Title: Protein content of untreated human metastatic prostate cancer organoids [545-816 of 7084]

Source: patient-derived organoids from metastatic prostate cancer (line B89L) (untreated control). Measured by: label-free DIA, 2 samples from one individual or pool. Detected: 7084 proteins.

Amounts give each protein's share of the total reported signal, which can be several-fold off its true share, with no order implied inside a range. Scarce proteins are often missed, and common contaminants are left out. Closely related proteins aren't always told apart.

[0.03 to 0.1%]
- sn-1-specific diacylglycerol lipase ABHD11 (ABHD11) [Q8NFV4]
- AP-1 complex subunit beta-1 (AP1B1) [Q10567]
- Rho GDP-dissociation inhibitor 1 (ARHGDIA) [P52565]
- Cullin-associated NEDD8-dissociated protein 1 (CAND1) [Q86VP6]
- Calpain small subunit 1 (CAPNS1) [P04632]
- Calcium-regulated heat-stable protein 1 (CARHSP1) [Q9Y2V2]
- Cytoskeleton-associated protein 4 (CKAP4) [Q07065]
- COP9 signalosome complex subunit 4 (COPS4) [Q9BT78]
- Catenin beta-1 (CTNNB1) [P35222]
- Src substrate cortactin (CTTN) [Q14247]
- NADH-cytochrome b5 reductase 3 (CYB5R3) [P00387]
- Aspartate--tRNA ligase, cytoplasmic (DARS1) [P14868]
- Protein DEK (DEK) [P35659]
- 5-hydroxymethyl-dUMP N-hydrolase (DNPH1) [O43598]
- Dihydropyrimidinase-related protein 3 (DPYSL3) [Q14195]
- Fumarate hydratase, mitochondrial (FH) [P07954]
- Gamma-glutamylcyclotransferase (GGCT) [O75223]
- Glyoxalase domain-containing protein 4 (GLOD4) [Q9HC38]
- Aspartate aminotransferase, cytoplasmic (GOT1) [P17174]
- Glyoxylate reductase/hydroxypyruvate reductase (GRHPR) [Q9UBQ7]
- Trifunctional enzyme subunit beta, mitochondrial (HADHB) [P55084]
- Heterogeneous nuclear ribonucleoprotein A/B (HNRNPAB) [Q99729]
- Laminin subunit gamma-1 (LAMC1) [P11047]
- Leucine--tRNA ligase, cytoplasmic (LARS1) [Q9P2J5]
- LIM domain kinase 1 (LIMK1) [P53667]
- Lanosterol synthase (LSS) [P48449]
- Amine oxidase [flavin-containing] A (MAOA) [P21397]
- Nuclear pore complex protein Nup93 (NUP93) [Q8N1F7]
- Poly(rC)-binding protein 2 (PCBP2) [Q15366]
- Prenylcysteine oxidase 1 (PCYOX1) [Q9UHG3]
- 28 kDa heat- and acid-stable phosphoprotein (PDAP1) [Q13442]
- Programmed cell death protein 6 (PDCD6) [O75340]
- Serine/threonine-protein phosphatase PP1-alpha catalytic subunit (PPP1CA) [P62136]
- 26S proteasome non-ATPase regulatory subunit 5 (PSMD5) [Q16401]
- 26S proteasome non-ATPase regulatory subunit 8 (PSMD8) [P48556]
- Proteasome activator complex subunit 2 (PSME2) [Q9UL46]
- Pyrroline-5-carboxylate reductase 2 (PYCR2) [Q96C36]
- Ras-related protein Rab-1B (RAB1B) [Q9H0U4]
- Ras-related protein Rab-7a (RAB7A) [P51149]
- RNA-binding motif protein, X chromosome (RBMX/RBMXL1) [P38159]
- Large ribosomal subunit protein eL20 (RPL18A) [Q02543]
- Large ribosomal subunit protein eL24 (RPL24) [P83731]
- Small ribosomal subunit protein uS14 (RPS29) [P62273]
- RuvB-like 1 (RUVBL1) [Q9Y265]
- Signal peptidase complex catalytic subunit SEC11A (SEC11A) [P67812]
- SERPINE1 mRNA-binding protein 1 (SERBP1) [Q8NC51]
- Synaptogyrin-2 (SYNGR2) [O43760]
- Transgelin-2 (TAGLN2) [P37802]
- TAR DNA-binding protein 43 (TARDBP) [Q13148]
- Ubiquitin-conjugating enzyme E2 D3 (UBE2D3/UBE2D2) [P61077]

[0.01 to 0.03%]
- ATP-binding cassette sub-family E member 1 (ABCE1) [P61221]
- Short/branched chain specific acyl-CoA dehydrogenase, mitochondrial (ACADSB) [P45954]
- Golgi resident protein GCP60 (ACBD3) [Q9H3P7]
- Apoptotic chromatin condensation inducer in the nucleus (ACIN1) [Q9UKV3]
- Long-chain-fatty-acid--CoA ligase 1 (ACSL1) [P33121]
- Fatty acid CoA ligase Acsl3 (ACSL3) [O95573]
- Beta-centractin (ACTR1B/ACTR1A) [P42025]
- Acireductone dioxygenase (ADI1) [Q9BV57]
- Adenylosuccinate synthetase isozyme 2 (ADSS2) [P30520]
- S-adenosylhomocysteine hydrolase-like protein 1 (AHCYL1/AHCYL2) [O43865]
- Activator of 90 kDa heat shock protein ATPase homolog 1 (AHSA1) [O95433]
- Aflatoxin B1 aldehyde reductase member 2 (AKR7A2) [O43488]
- Aldehyde dehydrogenase 1A1 (ALDH1A1) [P00352]
- Aldehyde dehydrogenase family 3 member A2 (ALDH3A2) [P51648]
- Methylmalonate-semialdehyde/malonate-semialdehyde dehydrogenase [acylating], mitochondrial (ALDH6A1) [Q02252]
- Acidic leucine-rich nuclear phosphoprotein 32 family member A (ANP32A) [P39687]
- AP-2 complex subunit beta (AP2B1/AP1B1) [P63010]
- Adipocyte plasma membrane-associated protein (APMAP) [Q9HDC9]
- ADP-ribosylation factor 5 (ARF5) [P84085]
- Rho GTPase-activating protein 1 (ARHGAP1) [Q07960]
- ADP-ribosylation factor-like protein 3 (ARL3) [P36405]
- Actin-related protein 2/3 complex subunit 2 (ARPC2) [O15144]
- Acid ceramidase (ASAH1) [Q13510]
- ATP synthase F(1) complex subunit epsilon, mitochondrial (ATP5F1E/ATP5F1EP2) [P56381]
- ATP synthase peripheral stalk subunit d, mitochondrial (ATP5PD) [O75947]
- V-type proton ATPase subunit S1 (ATP6AP1) [Q15904]
- Branched-chain-amino-acid aminotransferase, mitochondrial (BCAT2) [O15382]
- Transcription factor BTF3 (BTF3) [P20290]
- Carbonic anhydrase 5B, mitochondrial (CA5B) [Q9Y2D0]
- Calpain-1 catalytic subunit (CAPN1) [P07384]
- Caprin-1 (CAPRIN1) [Q14444]
- F-actin-capping protein subunit alpha-1 (CAPZA1) [P52907]
- F-actin-capping protein subunit alpha-2 (CAPZA2) [P47755]
- Caspase-7 (CASP7) [P55210]
- Catalase (CAT) [P04040]
- Chromobox protein homolog 3 (CBX3) [Q13185]
- T-complex protein 1 subunit zeta (CCT6A) [P40227]
- T-complex protein 1 subunit eta (CCT7) [Q99832]
- CD9 antigen (CD9) [P21926]
- Ceramide synthase 2 (CERS2) [Q96G23]
- MICOS complex subunit MIC19 (CHCHD3) [Q9NX63]
- Choline dehydrogenase, mitochondrial (CHDH) [Q8NE62]
- Creatine kinase U-type, mitochondrial (CKMT1A) [P12532]
- Collagen alpha-2(IV) chain (COL4A2) [P08572]
- COP9 signalosome complex subunit 8 (COPS8) [Q99627]
- Coronin-1B (CORO1B) [Q9BR76]
- Carboxypeptidase D (CPD) [O75976]
- Cleavage and polyadenylation specificity factor subunit 6 (CPSF6) [Q16630]
- Carnitine O-palmitoyltransferase 2, mitochondrial (CPT2) [P23786]
- Lambda-crystallin homolog (CRYL1) [Q9Y2S2]
- Catenin alpha-1 (CTNNA1) [P35221]
- Cytochrome b5 type B (CYB5B) [O43169]
- Dolichyl-diphosphooligosaccharide--protein glycosyltransferase subunit DAD1 (DAD1) [P61803]
- Lipoamide acyltransferase component of branched-chain alpha-keto acid dehydrogenase complex, mitochondrial (DBT) [P11182]
- Deoxycytidylate deaminase (DCTD) [P32321]
- Dynactin subunit 1 (DCTN1) [Q14203]
- N(G),N(G)-dimethylarginine dimethylaminohydrolase 1 (DDAH1) [O94760]
- Dolichyl-diphosphooligosaccharide--protein glycosyltransferase 48 kDa subunit (DDOST) [P39656]
- Probable ATP-dependent RNA helicase DDX5 (DDX5) [P17844]
- Dehydrogenase/reductase SDR family member 7 (DHRS7) [Q9Y394]
- Dihydrolipoyllysine-residue acetyltransferase component of pyruvate dehydrogenase complex, mitochondrial (DLAT) [P10515]
- Dihydrolipoyllysine-residue succinyltransferase component of 2-oxoglutarate dehydrogenase complex, mitochondrial (DLST) [P36957]
- DnaJ homolog subfamily A member 1 (DNAJA1) [P31689]
- Dynamin-2 (DNM2) [P50570]
- Dolichol-phosphate mannosyltransferase subunit 1 (DPM1) [O60762]
- Dipeptidyl peptidase 3 (DPP3) [Q9NY33]
- 3-beta-hydroxysteroid-Delta(8),Delta(7)-isomerase (EBP) [Q15125]
- Endothelial differentiation-related factor 1 (EDF1) [O60869]
- Eukaryotic translation initiation factor 1A, X-chromosomal (EIF1AX) [P47813]
- Eukaryotic translation initiation factor 2 subunit 2 (EIF2S2) [P20042]
- Eukaryotic translation initiation factor 2 subunit 3 (EIF2S3) [P41091]
- Eukaryotic translation initiation factor 3 subunit A (EIF3A) [Q14152]
- Eukaryotic translation initiation factor 3 subunit C (EIF3C) [Q99613]
- Eukaryotic translation initiation factor 3 subunit E (EIF3E) [P60228]
- Eukaryotic translation initiation factor 3 subunit I (EIF3I) [Q13347]
- Eukaryotic initiation factor 4A-I (EIF4A1) [P60842]
- Eukaryotic translation initiation factor 4 gamma 1 (EIF4G1) [Q04637]
- Eukaryotic translation initiation factor 6 (EIF6) [P56537]
- Echinoderm microtubule-associated protein-like 2 (EML2) [O95834]
- Epoxide hydrolase 1 (EPHX1) [P07099]
- Endoplasmic reticulum metallopeptidase 1 (ERMP1) [Q7Z2K6]
- Extended synaptotagmin-2 (ESYT2) [A0FGR8]
- Ezrin (EZR) [P15311]
- Junctional adhesion molecule A (F11R) [Q9Y624]
- Protein NOXP20 (FAM114A1) [Q8IWE2]
- Peptidyl-prolyl cis-trans isomerase FKBP4 (FKBP4) [Q02790]
- Filamin-B (FLNB) [O75369]
- Ketosamine-3-kinase (FN3KRP) [Q9HA64]
- Far upstream element-binding protein 1 (FUBP1) [Q96AE4]
- Glucose-6-phosphate 1-dehydrogenase (G6PD) [P11413]
- Polypeptide N-acetylgalactosaminyltransferase 2 (GALNT2) [Q10471]
- 1,4-alpha-glucan-branching enzyme (GBE1) [Q04446]
- Cytokine-like nuclear factor N-PAC (GLYR1) [Q49A26]
- Mannose-1-phosphate guanylyltransferase catalytic subunit beta (GMPPB) [Q9Y5P6]
- Golgi membrane protein 1 (GOLM1) [Q8NBJ4]
- Glutathione reductase, mitochondrial (GSR) [P00390]
- Glutathione S-transferase theta-1 (GSTT1) [P30711]
- Maleylacetoacetate isomerase (GSTZ1) [O43708]
- Guanylate kinase (GUK1) [Q16774]
- Histone H2A type 2-B (H2AC21) [Q8IUE6]
- Vigilin (HDLBP) [Q00341]
- Beta-hexosaminidase subunit beta (HEXB) [P07686]
- Hexokinase-1 (HK1) [P19367]
- Heterogeneous nuclear ribonucleoprotein U-like protein 2 (HNRNPUL2) [Q1KMD3]
- Heterochromatin protein 1-binding protein 3 (HP1BP3) [Q5SSJ5]
- Peroxisomal multifunctional enzyme type 2 (HSD17B4) [P51659]
- Heat shock 70 kDa protein 4 (HSPA4) [P34932]
- Isoleucine--tRNA ligase, cytoplasmic (IARS1) [P41252]
- Inosine-5'-monophosphate dehydrogenase 2 (IMPDH2) [P12268]
- Integrin beta-1 (ITGB1) [P05556]
- Jupiter microtubule associated homolog 2 (JPT2) [Q9H910]
- 3-ketodihydrosphingosine reductase (KDSR) [Q06136]
- KH domain-containing, RNA-binding, signal transduction-associated protein 1 (KHDRBS1) [Q07666]
- Keratin, type I cytoskeletal 20 (KRT20) [P35900]
- Laminin subunit alpha-1 (LAMA1) [P25391]
- Vesicular integral-membrane protein VIP36 (LMAN2) [Q12907]
- Lon protease homolog, mitochondrial (LONP1) [P36776]
- Latexin (LXN) [Q9BS40]
- Acyl-protein thioesterase 1 (LYPLA1) [O75608]
- Lysophospholipase-like protein 1 (LYPLAL1) [Q5VWZ2]
- ADP-ribose glycohydrolase MACROD1 (MACROD1) [Q9BQ69]
- Core histone macro-H2A.2 (MACROH2A2) [Q9P0M6]
- Protein mago nashi homolog (MAGOH/MAGOHB) [P61326]
- Matrin-3 (MATR3) [P43243]
- Malignant T-cell-amplified sequence 1 (MCTS1) [Q9ULC4]
- Microsomal glutathione S-transferase 1 (MGST1) [P10620]
- Mannose-6-phosphate isomerase (MPI) [P34949]
- Cytochrome c oxidase subunit 2 (MT-CO2) [P00403]
- Mitochondrial carrier homolog 2 (MTCH2) [Q9Y6C9]
- Alpha-N-acetylglucosaminidase (NAGLU) [P54802]
- NADH dehydrogenase [ubiquinone] 1 alpha subcomplex subunit 10, mitochondrial (NDUFA10) [O95299]
- NADH dehydrogenase [ubiquinone] 1 alpha subcomplex subunit 5 (NDUFA5) [Q16718]
- NADH-ubiquinone oxidoreductase 75 kDa subunit, mitochondrial (NDUFS1) [P28331]
- NADH dehydrogenase [ubiquinone] iron-sulfur protein 2, mitochondrial (NDUFS2) [O75306]
- Protein Niban 2 (NIBAN2) [Q96TA1]
- Nucleoside diphosphate kinase A (NME1) [P15531]
- Nucleolar protein 58 (NOP58) [Q9Y2X3]
- ADP-sugar pyrophosphatase (NUDT5) [Q9UKK9]
- Oligosaccharyltransferase complex subunit OSTC (OSTC) [Q9NRP0]
- Polyadenylate-binding protein 2 (PABPN1) [Q86U42]
- Propionyl-CoA carboxylase alpha chain, mitochondrial (PCCA) [P05165]
- Propionyl-CoA carboxylase beta chain, mitochondrial (PCCB) [P05166]
- Protein-L-isoaspartate(D-aspartate) O-methyltransferase (PCMT1) [P22061]
- Programmed cell death protein 4 (PDCD4) [Q53EL6]
- Programmed cell death protein 5 (PDCD5) [O14737]
- Phosphoacetylglucosamine mutase (PGM3) [O95394]
- 14 kDa phosphohistidine phosphatase (PHPT1) [Q9NRX4]
- Phosphomannomutase 2 (PMM2) [O15305]
- Mitochondrial-processing peptidase subunit beta (PMPCB) [O75439]
- Purine nucleoside phosphorylase (PNP) [P00491]
- Periplakin (PPL) [O60437]
- Pre-mRNA-processing factor 40 homolog A (PRPF40A) [O75400]
- Pre-mRNA-processing-splicing factor 8 (PRPF8) [Q6P2Q9]
- Proteasome subunit alpha type-4 (PSMA4) [P25789]
- Proteasome subunit alpha type-5 (PSMA5) [P28066]
- Proteasome subunit alpha type-7 (PSMA7) [O14818]
- Proteasome subunit beta type-7 (PSMB7) [Q99436]
- 26S proteasome non-ATPase regulatory subunit 11 (PSMD11) [O00231]
- Paraspeckle component 1 (PSPC1) [Q8WXF1]
- Prostaglandin reductase 1 (PTGR1) [Q14914]
- Ras-related protein Rab-14 (RAB14) [P61106]
- Ras-related protein Rab-2A (RAB2A/RAB2B) [P61019]
- Ras-related protein Rab-5B (RAB5B) [P61020]
- Ras-related protein Rab-6A (RAB6A/RAB6B) [P20340]
- Ras-related C3 botulinum toxin substrate 1 (RAC1) [P63000]
- Ras-related protein Rap-1b (RAP1B/RAP1A) [P61224]
- Aminopeptidase RNPEPL1 (RNPEPL1) [Q9HAU8]
- RNA-binding protein RO60 (RO60) [P10155]
- Large ribosomal subunit protein eL19 (RPL19) [P84098]
- Small ribosomal subunit protein eS10 (RPS10) [P46783]
- Ribosome-binding protein 1 (RRBP1) [Q9P2E9]
- Protein S100-A6 (S100A6) [P06703]
- Specifically androgen-regulated gene protein (SARG) [Q9BW04]
- Saccharopine dehydrogenase-like oxidoreductase (SCCPDH) [Q8NBX0]
- Secretagogin (SCGN) [O76038]
- Vesicle-trafficking protein SEC22b (SEC22B) [O75396]
- Protein transport protein Sec23B (SEC23B) [Q15437]
- Protein transport protein Sec24C (SEC24C) [P53992]
- Protein transport protein Sec61 subunit beta (SEC61B) [P60468]
- Septin-9 (SEPTIN9) [Q9UHD8]
- SH3 domain-binding glutamic acid-rich-like protein 3 (SH3BGRL3) [Q9H299]
- Mitochondrial 2-oxoglutarate/malate carrier protein (SLC25A11) [Q02978]
- Electrogenic aspartate/glutamate antiporter SLC25A13, mitochondrial (SLC25A13) [Q9UJS0]
- ADP/ATP translocase 3 (SLC25A6) [P12236]
- SRA stem-loop-interacting RNA-binding protein, mitochondrial (SLIRP) [Q9GZT3]
- Spermine synthase (SMS) [P52788]
- U1 small nuclear ribonucleoprotein C (SNRPC) [P09234]
- Small nuclear ribonucleoprotein Sm D2 (SNRPD2) [P62316]
- Putative small nuclear ribonucleoprotein G-like protein 15 (SNRPGP15/SNRPG) [A8MWD9]
- NHP2-like protein 1 (SNU13) [P55769]
- Sorting nexin-12 (SNX12) [Q9UMY4]
- Sepiapterin reductase (SPR) [P35270]
- Spectrin alpha chain, non-erythrocytic 1 (SPTAN1) [Q13813]
- Sulfide:quinone oxidoreductase, mitochondrial (SQOR) [Q9Y6N5]
- Signal recognition particle 14 kDa protein (SRP14) [P37108]
- Lupus La protein (SSB) [P05455]
- Hsc70-interacting protein (ST13) [P50502]
- START domain-containing protein 10 (STARD10) [Q9Y365]
- Signal transducer and activator of transcription 1-alpha/beta (STAT1) [P42224]
- Surfeit locus protein 4 (SURF4) [O15260]
- Heterogeneous nuclear ribonucleoprotein Q (SYNCRIP) [O60506]
- Threonine--tRNA ligase 1, cytoplasmic (TARS1) [P26639]
- Tubulin-specific chaperone A (TBCA) [O75347]
- Testin (TES) [Q9UGI8]
- Transcription factor A, mitochondrial (TFAM) [Q00059]
- Thyroid hormone receptor-associated protein 3 (THRAP3) [Q9Y2W1]
- Mitochondrial import inner membrane translocase subunit Tim13 (TIMM13) [Q9Y5L4]
- Transmembrane emp24 domain-containing protein 2 (TMED2) [Q15363]
- Transmembrane emp24 domain-containing protein 9 (TMED9) [Q9BVK6]
- Thioredoxin-related transmembrane protein 1 (TMX1) [Q9H3N1]
- Tubulin polymerization-promoting protein family member 3 (TPPP3) [Q9BW30]
- Translationally-controlled tumor protein (TPT1) [P13693]
- Tetraspanin-13 (TSPAN13) [O95857]
- Tetraspanin-6 (TSPAN6) [O43657]
- Thioredoxin-like protein 1 (TXNL1) [O43396]
- SUMO-conjugating enzyme UBC9 (UBE2I) [P63279]
- Ubiquitin-conjugating enzyme E2 K (UBE2K) [P61086]
- Cytochrome b-c1 complex subunit Rieske, mitochondrial (UQCRFS1) [P47985]
- Cytochrome b-c1 complex subunit 8 (UQCRQ) [O14949]
- Vesicle-associated membrane protein-associated protein B/C (VAPB) [O95292]
- Valine--tRNA ligase (VARS1) [P26640]
- Tryptophan--tRNA ligase, cytoplasmic (WARS1) [P23381]